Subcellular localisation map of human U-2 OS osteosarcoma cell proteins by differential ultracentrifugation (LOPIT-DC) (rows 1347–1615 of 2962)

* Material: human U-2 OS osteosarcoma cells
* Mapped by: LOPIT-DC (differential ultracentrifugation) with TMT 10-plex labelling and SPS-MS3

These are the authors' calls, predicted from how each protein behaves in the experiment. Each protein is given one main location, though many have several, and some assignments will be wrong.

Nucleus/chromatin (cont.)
CHAMP1 (Chromosome alignment-maintaining phosphoprotein 1); CHD1L (Chromodomain-helicase-DNA-binding protein 1-like); CHD2 (Chromodomain-helicase-DNA-binding protein 2); CHD3 (Chromodomain-helicase-DNA-binding protein 3); CHD4 (Chromodomain-helicase-DNA-binding protein 4); CHD6 (Chromodomain-helicase-DNA-binding protein 6); CHD8 (Chromodomain-helicase-DNA-binding protein 8); CHD9 (Chromodomain-helicase-DNA-binding protein 9); CHERP (Calcium homeostasis endoplasmic reticulum protein): UniProt's location: cytoplasm and perinuclear region; CHTF18 (Chromosome transmission fidelity protein 18 homolog); CHTF8 (Chromosome transmission fidelity protein 8 homolog); CHTOP (Chromatin target of PRMT1 protein); CIZ1 (Cip1-interacting zinc finger protein); CKAP5 (Cytoskeleton-associated protein 5); CLK1 (Dual specificity protein kinase CLK1); CLOCK (Circadian locomoter output cycles protein kaput); CLP1 (Polyribonucleotide 5'-hydroxyl-kinase Clp1); CMAS (N-acylneuraminate cytidylyltransferase); CMTR1 (Cap-specific mRNA (nucleoside-2'-O-)-methyltransferase 1); COIL (Coilin); COP1 (E3 ubiquitin-protein ligase COP1).
CPSF1 (Cleavage and polyadenylation specificity factor subunit 1); CPSF2 (Cleavage and polyadenylation specificity factor subunit 2); CPSF3 (Cleavage and polyadenylation specificity factor subunit 3); CPSF4 (Cleavage and polyadenylation specificity factor subunit 4); CPSF6 (Cleavage and polyadenylation specificity factor subunit 6); CPSF7 (Cleavage and polyadenylation specificity factor subunit 7); CREB1 (Cyclic AMP-responsive element-binding protein 1); CREBBP (CREB-binding protein); CRNKL1 (Crooked neck-like protein 1); CRY1 (Cryptochrome-1); CSNK1A1 (Casein kinase I isoform alpha); CSTF1 (Cleavage stimulation factor subunit 1); CSTF2 (Cleavage stimulation factor subunit 2); CSTF2T (Cleavage stimulation factor subunit 2 tau variant); CSTF3 (Cleavage stimulation factor subunit 3); CT45A1 (Cancer/testis antigen family 45 member A1); CTDSPL2 (CTD small phosphatase-like protein 2); CTIF (CBP80/20-dependent translation initiation factor): UniProt's location: cytoplasm and perinuclear region; CTNNBL1 (Beta-catenin-like protein 1); CWC15 (Spliceosome-associated protein CWC15 homolog); CWC22 (Pre-mRNA-splicing factor CWC22 homolog).
CWF19L1 (CWF19-like protein 1); CWF19L2 (CWF19-like protein 2); CXXC1 (CXXC-type zinc finger protein 1); DAZAP1 (DAZ-associated protein 1); DBR1 (Lariat debranching enzyme); DCAF13 (DDB1- and CUL4-associated factor 13); DCLK2 (Serine/threonine-protein kinase DCLK2): UniProt's location: cytoplasm and cytoskeleton; DCLRE1C (Protein artemis); DCTN5 (Dynactin subunit 5); DDB2 (DNA damage-binding protein 2); DDX10 (Probable ATP-dependent RNA helicase DDX10); DDX11 (ATP-dependent DNA helicase DDX11); DDX17 (Probable ATP-dependent RNA helicase DDX17); DDX18 (ATP-dependent RNA helicase DDX18); DDX19A (ATP-dependent RNA helicase DDX19A); DDX19B (ATP-dependent RNA helicase DDX19B); DDX20 (Probable ATP-dependent RNA helicase DDX20); DDX21 (Nucleolar RNA helicase 2); DDX23 (Probable ATP-dependent RNA helicase DDX23); DDX24 (ATP-dependent RNA helicase DDX24); DDX27 (Probable ATP-dependent RNA helicase DDX27).
DDX31 (ATP-dependent DNA helicase DDX31); DDX39A (ATP-dependent RNA helicase DDX39A); DDX39B (Spliceosome RNA helicase DDX39B); DDX41 (Probable ATP-dependent RNA helicase DDX41); DDX42 (ATP-dependent RNA helicase DDX42); DDX46 (Probable ATP-dependent RNA helicase DDX46); DDX47 (Probable ATP-dependent RNA helicase DDX47); DDX49 (Probable ATP-dependent RNA helicase DDX49); DDX5 (Probable ATP-dependent RNA helicase DDX5); DDX50 (ATP-dependent RNA helicase DDX50); DDX51 (ATP-dependent RNA helicase DDX51); DDX52 (Probable ATP-dependent RNA helicase DDX52); DDX54 (ATP-dependent RNA helicase DDX54); DDX56 (Probable ATP-dependent RNA helicase DDX56); DDX60 (Probable ATP-dependent RNA helicase DDX60): UniProt's location: cytoplasm; DEK (Protein DEK); DENR (Density-regulated protein): UniProt's location: cytoplasm; DGCR8 (Microprocessor complex subunit DGCR8); DHX15 (ATP-dependent RNA helicase DHX15); DHX16 (Pre-mRNA-splicing factor ATP-dependent RNA helicase DHX16); DHX33 (ATP-dependent RNA helicase DHX33).
DHX34 (Probable ATP-dependent RNA helicase DHX34); DHX35 (Probable ATP-dependent RNA helicase DHX35); DHX37 (Probable ATP-dependent RNA helicase DHX37); DHX40 (Probable ATP-dependent RNA helicase DHX40); DHX8 (ATP-dependent RNA helicase DHX8); DIDO1 (Death-inducer obliterator 1); DIS3 (Exosome complex exonuclease RRP44); DIS3L (DIS3-like exonuclease 1): UniProt's location: cytoplasm; DKC1 (H/ACA ribonucleoprotein complex subunit DKC1); DLGAP5 (Disks large-associated protein 5); DMAP1 (DNA methyltransferase 1-associated protein 1); DNAJC17 (DnaJ homolog subfamily C member 17); DNAJC21 (DnaJ homolog subfamily C member 21); DNAJC8 (DnaJ homolog subfamily C member 8); DNAJC9 (DnaJ homolog subfamily C member 9); DNMT1 (DNA (cytosine-5)-methyltransferase 1); DNMT3A (DNA (cytosine-5)-methyltransferase 3A); DNTTIP1 (Deoxynucleotidyltransferase terminal-interacting protein 1); DNTTIP2 (Deoxynucleotidyltransferase terminal-interacting protein 2); DPCD (Protein DPCD); DPF2 (Zinc finger protein ubi-d4).
DRG2 (Developmentally-regulated GTP-binding protein 2); DSN1 (Kinetochore-associated protein DSN1 homolog); DYNC1H1 (Cytoplasmic dynein 1 heavy chain 1): UniProt's location: cytoplasm and cytoskeleton; DYNC1I2 (Cytoplasmic dynein 1 intermediate chain 2): UniProt's location: cytoplasm and cytoskeleton; DYNC1LI1 (Cytoplasmic dynein 1 light intermediate chain 1); DYNC1LI2 (Cytoplasmic dynein 1 light intermediate chain 2): UniProt's location: cytoplasm and cytoskeleton; DYNLRB1 (Dynein light chain roadblock-type 1): UniProt's location: cytoplasm and cytoskeleton; DYNLT1 (Dynein light chain Tctex-type 1): UniProt's location: Golgi and cytoplasm; DYNLT3 (Dynein light chain Tctex-type 3); EBF1 (Transcription factor COE1); EBNA1BP2 (Probable rRNA-processing protein EBP2); ECHDC1 (Ethylmalonyl-CoA decarboxylase): UniProt's location: cytoplasm and cytosol; EED (Polycomb protein EED); EEF1A1 (Elongation factor 1-alpha 1); EEF1B2 (Elongation factor 1-beta); EEF1G (Elongation factor 1-gamma); EFCAB7 (EF-hand calcium-binding domain-containing protein 7): UniProt's location: cell projection and cilium membrane; EFL1 (Elongation factor-like GTPase 1); EFTUD2 (116 kDa U5 small nuclear ribonucleoprotein component); EGR1 (Early growth response protein 1); EHMT1 (Histone-lysine N-methyltransferase EHMT1).
EHMT2 (Histone-lysine N-methyltransferase EHMT2); EIF1AX (Eukaryotic translation initiation factor 1A, X-chromosomal): UniProt's location: cytoplasm; EIF1B (Eukaryotic translation initiation factor 1b); EIF2B2 (Translation initiation factor eIF2B subunit beta): UniProt's location: cytoplasm and cytosol; EIF2B3 (Translation initiation factor eIF2B subunit gamma): UniProt's location: cytoplasm and cytosol; EIF2B4 (Translation initiation factor eIF2B subunit delta): UniProt's location: cytoplasm and cytosol; EIF2B5 (Translation initiation factor eIF2B subunit epsilon): UniProt's location: cytoplasm and cytosol; EIF2D (Eukaryotic translation initiation factor 2D): UniProt's location: cytoplasm; EIF2S1 (Eukaryotic translation initiation factor 2 subunit 1): UniProt's location: cytoplasm and stress granule; EIF2S2 (Eukaryotic translation initiation factor 2 subunit 2): UniProt's location: cytoplasm and cytosol; EIF2S3 (Eukaryotic translation initiation factor 2 subunit 3): UniProt's location: cytoplasm and cytosol; EIF3A (Eukaryotic translation initiation factor 3 subunit A): UniProt's location: cytoplasm; EIF3B (Eukaryotic translation initiation factor 3 subunit B): UniProt's location: cytoplasm and stress granule; EIF3C (Eukaryotic translation initiation factor 3 subunit C): UniProt's location: cytoplasm; EIF3D (Eukaryotic translation initiation factor 3 subunit D): UniProt's location: cytoplasm; EIF3E (Eukaryotic translation initiation factor 3 subunit E); EIF3F (Eukaryotic translation initiation factor 3 subunit F): UniProt's location: cytoplasm; EIF3G (Eukaryotic translation initiation factor 3 subunit G); EIF3H (Eukaryotic translation initiation factor 3 subunit H): UniProt's location: cytoplasm; EIF3I (Eukaryotic translation initiation factor 3 subunit I): UniProt's location: cytoplasm; EIF3K (Eukaryotic translation initiation factor 3 subunit K).
EIF3L (Eukaryotic translation initiation factor 3 subunit L): UniProt's location: cytoplasm; EIF3M (Eukaryotic translation initiation factor 3 subunit M): UniProt's location: cytoplasm; EIF4A1 (Eukaryotic initiation factor 4A-I): UniProt's location: cytoplasm and perinuclear region; EIF4A2 (Eukaryotic initiation factor 4A-II); EIF4A3 (Eukaryotic initiation factor 4A-III); EIF4B (Eukaryotic translation initiation factor 4B); EIF4E (Eukaryotic translation initiation factor 4E); EIF4E3 (Eukaryotic translation initiation factor 4E type 3); EIF4G1 (Eukaryotic translation initiation factor 4 gamma 1); EIF5 (Eukaryotic translation initiation factor 5): UniProt's location: cytoplasm; EIF5B (Eukaryotic translation initiation factor 5B): UniProt's location: cytoplasm; ELAVL1 (ELAV-like protein 1); ELF2 (ETS-related transcription factor Elf-2); ELK1 (ETS domain-containing protein Elk-1); ELL (RNA polymerase II elongation factor ELL); ELOA (Elongin-A); EME1 (Structure-specific endonuclease subunit EME1); EMG1 (Ribosomal RNA small subunit methyltransferase NEP1); EML1 (Echinoderm microtubule-associated protein-like 1): UniProt's location: cytoplasm and perinuclear region; EML3 (Echinoderm microtubule-associated protein-like 3); EML4 (Echinoderm microtubule-associated protein-like 4): UniProt's location: cytoplasm and cytoskeleton.
EMSY (BRCA2-interacting transcriptional repressor EMSY); EP300 (Histone acetyltransferase p300); EP400 (E1A-binding protein p400); EPC2 (Enhancer of polycomb homolog 2); ERCC2 (General transcription and DNA repair factor IIH helicase subunit XPD); ERCC3 (General transcription and DNA repair factor IIH helicase/translocase subunit XPB); ERCC4 (DNA repair endonuclease XPF); ERCC5 (DNA excision repair protein ERCC-5); ERCC6 (DNA excision repair protein ERCC-6); ERH (Enhancer of rudimentary homolog); ERI1 (3'-5' exoribonuclease 1); ERI3 (ERI1 exoribonuclease 3); ESCO2 (N-acetyltransferase ESCO2); ESF1 (ESF1 homolog); ESPL1 (Separin); ESS2 (Splicing factor ESS-2 homolog); ETV3 (ETS translocation variant 3); ETV6 (Transcription factor ETV6); EXOSC1 (Exosome complex component CSL4); EXOSC10 (Exosome complex component 10); EXOSC2 (Exosome complex component RRP4).
EXOSC3 (Exosome complex component RRP40); EXOSC4 (Exosome complex component RRP41); EXOSC5 (Exosome complex component RRP46); EXOSC6 (Exosome complex component MTR3); EXOSC7 (Exosome complex component RRP42); EXOSC8 (Exosome complex component RRP43); EXOSC9 (Exosome complex component RRP45); EZHIP (EZH inhibitory protein); FAM111B (Serine protease FAM111B); FAM120B (Constitutive coactivator of peroxisome proliferator-activated receptor gamma); FAM133B (Protein FAM133B); FAM98B (Protein FAM98B); FAM98C (Protein FAM98C); FBL (rRNA 2'-O-methyltransferase fibrillarin); FBXL18 (F-box/LRR-repeat protein 18); FBXL6 (F-box/LRR-repeat protein 6); FBXO11 (F-box only protein 11); FBXO28 (F-box only protein 28); FBXO45 (F-box/SPRY domain-containing protein 1); FBXW11 (F-box/WD repeat-containing protein 11); FEN1 (Flap endonuclease 1).
FIP1L1 (Pre-mRNA 3'-end-processing factor FIP1); FNBP4 (Formin-binding protein 4); FOSL2 (Fos-related antigen 2); FOXK2 (Forkhead box protein K2); FOXP1 (Forkhead box protein P1); FOXP4 (Forkhead box protein P4); FRA10AC1 (Protein FRA10AC1); FRG1 (Protein FRG1); FSD1 (Fibronectin type III and SPRY domain-containing protein 1); FTSJ3 (pre-rRNA 2'-O-ribose RNA methyltransferase FTSJ3); FUBP1 (Far upstream element-binding protein 1); FUS (RNA-binding protein FUS); FYTTD1 (UAP56-interacting factor); GAR1 (H/ACA ribonucleoprotein complex subunit 1); GATAD2A (Transcriptional repressor p66-alpha); GATAD2B (Transcriptional repressor p66-beta); GEMIN2 (Gem-associated protein 2); GEMIN4 (Gem-associated protein 4); GEMIN5 (Gem-associated protein 5); GEMIN6 (Gem-associated protein 6); GEMIN8 (Gem-associated protein 8).
GEN1 (Flap endonuclease GEN homolog 1); GLE1 (mRNA export factor GLE1); GLI3 (Transcriptional activator GLI3); GLYR1 (Cytokine-like nuclear factor N-PAC); GNL2 (Nucleolar GTP-binding protein 2); GNL3 (Guanine nucleotide-binding protein-like 3); GNL3L (Guanine nucleotide-binding protein-like 3-like protein); GNPNAT1 (Glucosamine 6-phosphate N-acetyltransferase): UniProt's location: Golgi and endosome membrane; GPATCH1 (G patch domain-containing protein 1); GPATCH11 (G patch domain-containing protein 11); GPRASP2 (G-protein coupled receptor-associated sorting protein 2); GRWD1 (Glutamate-rich WD repeat-containing protein 1); GTF2B (Transcription initiation factor IIB); GTF2E2 (Transcription initiation factor IIE subunit beta); GTF2F2 (General transcription factor IIF subunit 2); GTF2H1 (General transcription factor IIH subunit 1); GTF2H3 (General transcription factor IIH subunit 3); GTF2H4 (General transcription factor IIH subunit 4); GTF2I (General transcription factor II-I); GTF3C1 (General transcription factor 3C polypeptide 1); GTF3C2 (General transcription factor 3C polypeptide 2).
GTF3C3 (General transcription factor 3C polypeptide 3); GTF3C4 (General transcription factor 3C polypeptide 4); GTF3C5 (General transcription factor 3C polypeptide 5); GTPBP1 (GTP-binding protein 1): UniProt's location: cytoplasm; GTPBP4 (GTP-binding protein 4); GTSE1 (G2 and S phase-expressed protein 1): UniProt's location: cytoplasm and cytoskeleton; GYG1 (Glycogenin-1); H1-0 (Histone H1.0); H1-10 (Histone H1.10); H2AZ1 (Histone H2A.Z); H3-3A (Histone H3.3); H4C1 (Histone H4); HAUS2 (HAUS augmin-like complex subunit 2): UniProt's location: cytoplasm and cytoskeleton; HAUS3 (HAUS augmin-like complex subunit 3): UniProt's location: cytoplasm and cytoskeleton; HAUS4 (HAUS augmin-like complex subunit 4): UniProt's location: cytoplasm and cytoskeleton; HAUS5 (HAUS augmin-like complex subunit 5): UniProt's location: cytoplasm and cytoskeleton; HAUS6 (HAUS augmin-like complex subunit 6): UniProt's location: cytoplasm and cytoskeleton.